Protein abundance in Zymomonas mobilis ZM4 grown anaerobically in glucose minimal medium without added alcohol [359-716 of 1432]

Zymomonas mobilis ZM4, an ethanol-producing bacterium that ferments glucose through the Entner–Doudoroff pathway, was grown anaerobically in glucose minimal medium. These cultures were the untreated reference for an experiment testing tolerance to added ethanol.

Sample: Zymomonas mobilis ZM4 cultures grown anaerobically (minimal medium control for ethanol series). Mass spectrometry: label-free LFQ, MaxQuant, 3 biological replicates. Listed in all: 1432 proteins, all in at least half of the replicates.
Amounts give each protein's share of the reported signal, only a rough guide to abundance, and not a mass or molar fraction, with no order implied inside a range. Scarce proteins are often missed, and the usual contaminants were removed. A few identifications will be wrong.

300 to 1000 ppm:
  cysD – Sulfate adenylyltransferase subunit 2
  cysH – Phosphoadenosine 5'-phosphosulfate reductase
  dapB – 4-hydroxy-tetrahydrodipicolinate reductase
  dxs1 – 1-deoxy-D-xylulose-5-phosphate synthase 1
  gltX1 – Glutamate--tRNA ligase 1
  glyQ – Glycine--tRNA ligase alpha subunit
  hisG – ATP phosphoribosyltransferase
  hpnD – Presqualene diphosphate synthase
  infA – Translation initiation factor IF-1
  ispDF – Bifunctional enzyme IspD/IspF
  lpd – Dihydrolipoyl dehydrogenase
  lysA – Diaminopimelate decarboxylase
  murC – UDP-N-acetylmuramate--L-alanine ligase
  mutS – DNA mismatch repair protein MutS
  pdxA – 4-hydroxythreonine-4-phosphate dehydrogenase
  pstB – Phosphate import ATP-binding protein PstB
  pyrH – Uridylate kinase
  rimP – Ribosome maturation factor RimP
  rppH – RNA pyrophosphohydrolase
  rsfS – Ribosomal silencing factor RsfS
  secB – Protein-export protein SecB
  surE – 5'-nucleotidase SurE
  thrB – Homoserine kinase
  trmFO – Methylenetetrahydrofolate--tRNA-(uracil-5-)-methyltransferase TrmFO
  tyrS – Tyrosine--tRNA ligase
  ZMO0075 – PhoH-like protein
  ZMO0144 – L-aspartate oxidase
  ZMO0179 – fructose-bisphosphate aldolase
  ZMO0189 – L-serine dehydratase
  ZMO0251 – Endoribonuclease L-PSP
  ZMO0332
  ZMO0344 – Peptidase U62 modulator of DNA gyrase
  ZMO0427 – Cysteine desulfurase
  ZMO0449 – Ancillary SecYEG translocon subunit/Cell division coordinator CpoB TPR domain-containing protein
  ZMO0486 – FAS1-like dehydratase domain-containing protein
  ZMO0582 – tetrahydrofolate synthase
  ZMO0598 – Integrase family protein
  ZMO0629 – Flagellin
  ZMO0693 – OsmC family protein
  ZMO0712
  ZMO0739 – Antibiotic biosynthesis monooxygenase
  ZMO0753 – Glutaredoxin
  ZMO0794 – Prolyl oligopeptidase
  ZMO0797 – Short-chain dehydrogenase/reductase SDR
  ZMO0804
  ZMO0806 – Leucyl aminopeptidase
  ZMO0862 – Nucleoid-associated protein ZMO0862
  ZMO0876 – Hopanoid biosynthesis associated membrane protein HpnM
  ZMO0896 – PAS domain-containing protein
  ZMO0917 – 2-nitropropane dioxygenase, NPD
  ZMO0937 – Aromatic-amino-acid transaminase
  ZMO0964 – RND efflux system, outer membrane lipoprotein, NodT family
  ZMO1100 – Nucleotidyl transferase
  ZMO1124 – Two component, sigma54 specific, transcriptional regulator, Fis family
  ZMO1130 – CinA domain protein
  ZMO1270 – 8-amino-7-oxononanoate synthase
  ZMO1303
  ZMO1312 – Parvulin-like PPIase
  ZMO1353 – UPF0303 protein ZMO1353
  ZMO1385 – Toxic anion resistance family protein
  ZMO1396 – Uncharacterized protein
  ZMO1411
  ZMO1421
  ZMO1475 – TonB-dependent receptor plug
  ZMO1511 – DUF4167 domain-containing protein
  ZMO1529 – Efflux transporter, RND family, MFP subunit
  ZMO1552
  ZMO1657 – Tol-pal system protein YbgF
  ZMO1675 – Protein-disulfide isomerase-like protein
  ZMO1718 – Uncharacterized protein
  ZMO1722 – S-(hydroxymethyl)glutathione dehydrogenase
  ZMO1740 – Glutathione peroxidase
  ZMO1754 – Aldehyde Dehydrogenase
  ZMO1763 – Uncharacterized protein
  ZMO1780 – Antibiotic biosynthesis monooxygenase
  ZMO1812
  ZMO1866 – Beta-lactamase domain protein
  ZMO1885 – NADH:flavin oxidoreductase/NADH oxidase
  ZMO1925 – Peptidase U32
  ZMO1927 – Signal peptide peptidase SppA, 67K type
  ZMO2031

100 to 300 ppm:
  accA – Acetyl-coenzyme A carboxylase carboxyl transferase subunit alpha
  adhA – Alcohol dehydrogenase 1
  aroC – Chorismate synthase
  astB – N-succinylarginine dihydrolase
  bioB – Biotin synthase
  cysG – Siroheme synthase
  dapF – Diaminopimelate epimerase
  def – Peptide deformylase
  dnaJ – Chaperone protein DnaJ
  dut – Deoxyuridine 5'-triphosphate nucleotidohydrolase
  fmt – Methionyl-tRNA formyltransferase
  glf – Glucose facilitated diffusion protein
  glmM – Phosphoglucosamine mutase
  gmk – Guanylate kinase
  hcp – Hydroxylamine reductase
  hisB – Imidazoleglycerol-phosphate dehydratase
  hisE – Phosphoribosyl-ATP pyrophosphatase
  hisF – Imidazole glycerol phosphate synthase subunit HisF
  hisH – Imidazole glycerol phosphate synthase subunit HisH
  hisI – Phosphoribosyl-AMP cyclohydrolase
  hpnE – Hydroxysqualene dehydroxylase
  ispE – 4-diphosphocytidyl-2-C-methyl-D-erythritol kinase
  ligA – DNA ligase
  miaB – tRNA-2-methylthio-N(6)-dimethylallyladenosine synthase
  mnmA – tRNA-specific 2-thiouridylase MnmA
  murD – UDP-N-acetylmuramoylalanine--D-glutamate ligase
  murE – UDP-N-acetylmuramoyl-L-alanyl-D-glutamate--2,6-diaminopimelate ligase
  murG – UDP-N-acetylglucosamine--N-acetylmuramyl-(pentapeptide) pyrophosphoryl-undecaprenol N-acetylglucosamine transferase
  obg – GTPase Obg
  phoU – Phosphate-specific transport system accessory protein PhoU homolog
  plsX – Phosphate acyltransferase
  prfA – Peptide chain release factor 1
  proB – Glutamate 5-kinase
  pyrB – Aspartate carbamoyltransferase catalytic subunit
  queA – S-adenosylmethionine:tRNA ribosyltransferase-isomerase
  queC – 7-cyano-7-deazaguanine synthase
  rbfA – Ribosome-binding factor A
  ribH – 6,7-dimethyl-8-ribityllumazine synthase
  rimO – Ribosomal protein uS12 methylthiotransferase RimO
  rlmN – Dual-specificity RNA methyltransferase RlmN
  rnd – Ribonuclease D
  rph – Ribonuclease PH
  rpmC – Large ribosomal subunit protein uL29
  rpmD – Large ribosomal subunit protein uL30
  sacC – Extracellular sucrase
  tgt – Queuine tRNA-ribosyltransferase
  thyA – Thymidylate synthase
  trpF – N-(5'-phosphoribosyl)anthranilate isomerase
  trpR – NAD(P)H dehydrogenase (quinone)
  uvrA – UvrABC system protein A
  yidC – Membrane protein insertase YidC
  ZMO0017 – Fmu (Sun) domain protein
  ZMO0019 – Heparinase II/III family protein
  ZMO0035 – Ankyrin
  ZMO0038
  ZMO0041
  ZMO0062 – Aldo/keto reductase
  ZMO0068 – Sel1 domain protein repeat-containing protein
  ZMO0070 – Glutaredoxin, GrxB family
  ZMO0072 – NHL repeat-containing protein
  ZMO0073 – CBS domain containing protein
  ZMO0078 – CheW protein
  ZMO0086 – GTP pyrophosphokinase rsh
  ZMO0111 – ABC transporter related protein
  ZMO0113 – aminodeoxychorismate synthase
  ZMO0125 – Cys-tRNA(Pro)/Cys-tRNA(Cys) deacylase
  ZMO0131 – Metallophosphoesterase
  ZMO0140 – protein-tyrosine-phosphatase
  ZMO0142 – Pyridoxal phosphate homeostasis protein
  ZMO0145 – Peptidase M28
  ZMO0148 – DUF2141 domain-containing protein
  ZMO0157 – D-isomer specific 2-hydroxyacid dehydrogenase NAD-binding protein
  ZMO0198
  ZMO0200
  ZMO0201 – Glutamine amidotransferase of anthranilate synthase
  ZMO0221 – Transcriptional regulator, CarD family
  ZMO0270 – Uncharacterized protein
  ZMO0278 – 3'-5' exonuclease
  ZMO0282 – Efflux transporter, RND family, MFP subunit
  ZMO0287 – Efflux transporter, RND family, MFP subunit
  ZMO0347
  ZMO0348
  ZMO0353 – 4-diphosphocytidyl-2C-methyl-D-erythritol synthase
  ZMO0354
  ZMO0361 – Transporter
  ZMO0410 – Hsp33 protein
  ZMO0414 – MJ0042 family finger-like protein
  ZMO0423 – FeS assembly protein SufB
  ZMO0425 – FeS assembly ATPase SufC
  ZMO0432 – Arginase/agmatinase/formiminoglutamase
  ZMO0439 – Pseudouridine synthase
  ZMO0441 – ATP12 ATPase
  ZMO0442 – HAD-superfamily hydrolase, subfamily IA, variant 3
  ZMO0443 – Ribonucleoside-diphosphate reductase subunit beta
  ZMO0444 – Lipolytic protein G-D-S-L family
  ZMO0452 – Pyrrolo-quinoline quinone
  ZMO0465
  ZMO0478 – Two component transcriptional regulator, winged helix family
  ZMO0487 – HpcH/HpaI aldolase
  ZMO0490 – Oligopeptidase B
  ZMO0499 – Penicillin-binding protein, 1A family
  ZMO0511 – Uncharacterized acyl-CoA thioester hydrolase ZMO0511
  ZMO0555 – YlxR domain-containing protein
  ZMO0558 – Glucose sorbosone dehydrogenase
  ZMO0559 – ATPase
  ZMO0560 – Aminotransferase class I and II
  ZMO0563 – chorismate mutase
  ZMO0570
  ZMO0572 – ABC transporter, conserved site
  ZMO0574 – DNA 3'-5' helicase
  ZMO0575 – Methyltransferase
  ZMO0576 – Pseudouridine synthase
  ZMO0583
  ZMO0604 – Flagellin domain protein
  ZMO0605 – Flagellar hook-associated protein 1
  ZMO0606 – Flagellar protein FlgJ N-terminal domain-containing protein
  ZMO0609 – Flagellar basal-body rod protein FlgG
  ZMO0610 – Flagellar basal-body rod protein FlgF
  ZMO0613 – Flagellar basal-body rod protein FlgC
  ZMO0614 – Flagellar basal body rod protein FlgB
  ZMO0627 – Uncharacterized protein
  ZMO0628 – Glycosyl transferase family 2
  ZMO0635 – Flagellar motor switch protein FliG
  ZMO0637 – Flagellum-specific ATP synthase
  ZMO0655 – adenosine deaminase
  ZMO0657 – Arginine/ornithine succinyltransferase subunit
  ZMO0668 – ATP synthase F(0) sector subunit c
  ZMO0694 – YfdX protein
  ZMO0708
  ZMO0713 – Ppx/GppA phosphatase
  ZMO0716 – Polyphosphate kinase-2-related domain-containing protein
  ZMO0719 – Lytic transglycosylase catalytic
  ZMO0743
  ZMO0752 – Histidine phosphotransferase ChpT C-terminal domain-containing protein
  ZMO0757 – TPR repeat-containing protein
  ZMO0759
  ZMO0760 – Glyoxalase/bleomycin resistance protein/dioxygenase
  ZMO0764 – Palmitoyl-protein thioesterase ABHD10, mitochondrial
  ZMO0767 – Uncharacterized protein
  ZMO0776 – Methyltransferase type 12
  ZMO0779 – Efflux transporter, RND family, MFP subunit
  ZMO0781 – Transcriptional regulator, LysR family
  ZMO0784
  ZMO0803 – Sporulation domain protein
  ZMO0821 – Pyridoxal-5'-phosphate-dependent protein beta subunit
  ZMO0827
  ZMO0840 – Sporulation domain protein
  ZMO0853 – Peptidyl-prolyl cis-trans isomerase
  ZMO0863
  ZMO0867 – Hopanoid-associated sugar epimerase
  ZMO0886 – DUF192 domain-containing protein
  ZMO0899
  ZMO0908 – Lipopolysaccharide biosynthesis protein
  ZMO0910 – ABC transporter related protein
  ZMO0911 – Polysaccharide export protein
  ZMO0915 – P-type Cu(+) transporter
  ZMO0918 – Catalase
  ZMO0921 – Uncharacterized protein
  ZMO0935 – Glutathione S-transferase domain protein
  ZMO0945 – Aldose 1-epimerase
  ZMO0971 – Adenine deaminase
  ZMO0974 – Hopanoid biosynthesis associated protein HpnK
  ZMO0989 – Heat shock protein Hsp20
  ZMO0992 – Peptidase S10 serine carboxypeptidase
  ZMO1003 – hydroxymethylpyrimidine kinase
  ZMO1008 – FAD linked oxidase domain protein
  ZMO1021 – Alpha/beta fold family hydrolase-like protein
  ZMO1033 – Cyclopropane-fatty-acyl-phospholipid synthase
  ZMO1043 – LemA family protein
  ZMO1047 – Phosphate-binding protein PstS
  ZMO1063 – Phage shock protein A, PspA
  ZMO1067 – Fe-S metabolism associated SufE
  ZMO1070
  ZMO1085 – Cellulose synthase operon C domain protein
  ZMO1093 – Hydrolase, TatD family
  ZMO1096
  ZMO1136 – Cytochrome-c peroxidase
  ZMO1180
  ZMO1181 – N-formylglutamate amidohydrolase
  ZMO1190
  ZMO1192 – Molybdopterin-synthase adenylyltransferase
  ZMO1198 – 5-aminolevulinate synthase
  ZMO1214 – DEAD-box ATP-dependent RNA helicase RhpA
  ZMO1228 – Dipeptide epimerase
  ZMO1229
  ZMO1233 – mannose-1-phosphate guanylyltransferase
  ZMO1251 – DUF3617 family protein
  ZMO1264 – Mandelate racemase/muconate lactonizing protein
  ZMO1271 – uroporphyrinogen-III C-methyltransferase
  ZMO1291 – Peptidase S10 serine carboxypeptidase
  ZMO1299 – Capsular polysaccharide biosynthesis protein
  ZMO1323 – histidine kinase
  ZMO1328 – tRNA/rRNA methyltransferase (SpoU)
  ZMO1350 – Molybdopterin binding domain protein
  ZMO1355 – ABC transporter related protein
  ZMO1370 – N-carbamoylputrescine amidase
  ZMO1374 – NAD-dependent epimerase/dehydratase
  ZMO1384
  ZMO1387 – Two component transcriptional regulator, winged helix family
  ZMO1388 – Glutathione hydrolase proenzyme
  ZMO1389 – Cytochrome c biogenesis protein transmembrane region
  ZMO1392 – DUF2141 domain-containing protein
  ZMO1400 – N-acetyltransferase domain-containing protein
  ZMO1406 – Alpha/beta hydrolase fold protein
  ZMO1408 – Peptidase S9B dipeptidylpeptidase IV domain protein
  ZMO1420
  ZMO1423 – Peptidase M16 domain protein
  ZMO1430 – Efflux transporter, RND family, MFP subunit
  ZMO1441 – FAD dependent oxidoreductase
  ZMO1442 – Glucosamine inositolphosphorylceramide transferase 1 N-terminal domain-containing protein
  ZMO1451 – Purine nucleoside permease
  ZMO1460 – 3-mercaptopyruvate sulfurtransferase
  ZMO1484 – UvrD/REP helicase
  ZMO1489 – 3-deoxy-D-manno-octulosonate cytidylyltransferase
  ZMO1504 – Stringent starvation protein B
  ZMO1518 – Inositol monophosphatase
  ZMO1520 – DUF2093 domain-containing protein
  ZMO1521 – Uncharacterized protein
  ZMO1525 – RND efflux system, outer membrane lipoprotein, NodT family
  ZMO1531
  ZMO1543 – Cobaltochelatase subunit CobT
  ZMO1548 – Squalene-hopene cyclase
  ZMO1556 – Glutamate--cysteine ligase
  ZMO1571 – Cytochrome bd ubiquinol oxidase subunit I
  ZMO1573 – Dyp-type peroxidase family
  ZMO1589 – TIR protein
  ZMO1590 – ABC transporter related protein
  ZMO1604 – Phosphodiesterase I
  ZMO1612 – Toluene tolerance family protein
  ZMO1619 – GatB/YqeY domain-containing protein
  ZMO1641 – DUF4136 domain-containing protein
  ZMO1646
  ZMO1651 – phosphoenolpyruvate--protein phosphotransferase
  ZMO1656 – Transcriptional regulator, XRE family
  ZMO1667 – Carboxyl-terminal protease
  ZMO1678 – prephenate dehydratase
  ZMO1689 – Dihydroorotase, multifunctional complex type
  ZMO1690 – Chaperone DnaJ domain protein
  ZMO1701 – Outer membrane lipoprotein carrier protein LolA
  ZMO1703 – Ubiquinone biosynthesis hydroxylase, UbiH/UbiF/VisC/COQ6 family
  ZMO1705 – Thioredoxin domain protein
  ZMO1738 – Two component transcriptional regulator, LytTR family
  ZMO1745 – Methionine synthase
  ZMO1747 – Methylenetetrahydrofolate reductase
  ZMO1749 – VacJ family lipoprotein
  ZMO1758
  ZMO1760 – Extracellular ligand-binding receptor
  ZMO1764 – ErfK/YbiS/YcfS/YnhG family protein
  ZMO1794 – TIGR02300 family protein
  ZMO1797
  ZMO1800 – Phenazine biosynthesis protein PhzF family
  ZMO1805 – phosphoglycolate phosphatase
  ZMO1842 – FAD:protein FMN transferase
  ZMO1844 – Oxidoreductase domain protein
  ZMO1845 – PhnA protein
  ZMO1870 – Probable nicotinate-nucleotide pyrophosphorylase [carboxylating]
  ZMO1873 – Glutaredoxin
  ZMO1897
  ZMO1899
  ZMO1901 – Inner membrane protein
  ZMO1909 – DUF177 domain-containing protein
  ZMO1913
  ZMO1924
  ZMO1933 – Type I restriction modification DNA specificity domain-containing protein
  ZMO1934 – N-6 DNA methylase
  ZMO1959 – Apolipoprotein A1/A4/E
  ZMO1963 – Citrate synthase
  ZMO1969 – Sel1 domain protein repeat-containing protein
  ZMO1993 – Alcohol dehydrogenase GroES domain protein
  ZMO2017 – Capsule biosynthesis phosphatase
  ZMO2025 – Biopolymer transport protein ExbD/TolR
  ZMO2041
  ZMOp121
  ZMOp124
  ZMOp126
  ZMOp408
  ZMOp418